**Gallus gallus ANK1 (Ankyrin 1)**

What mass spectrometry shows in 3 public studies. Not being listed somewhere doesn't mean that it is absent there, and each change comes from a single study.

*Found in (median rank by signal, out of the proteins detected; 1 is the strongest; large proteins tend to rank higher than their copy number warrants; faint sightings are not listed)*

• liver; no. 2800 of 5300 (1 study)
• brain; no. 4200 of 6300 (1 study)

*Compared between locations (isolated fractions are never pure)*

• Gallus gallus embryo cells | migrasomes (collagen) vs cell body | 3.6x higher (n=3)